FA 18:2;O

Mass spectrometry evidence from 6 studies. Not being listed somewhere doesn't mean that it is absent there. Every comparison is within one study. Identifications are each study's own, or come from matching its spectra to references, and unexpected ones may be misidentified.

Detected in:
blood serum (Homo sapiens) | 1 study
brain (Mesocricetus auratus) | 1 study
epididymal adipose tissue (Mus musculus) | 1 study
skeletal muscle (Mus musculus) | 1 study
liver (Mus musculus) | 1 study
blood serum (Rattus norvegicus) | 1 study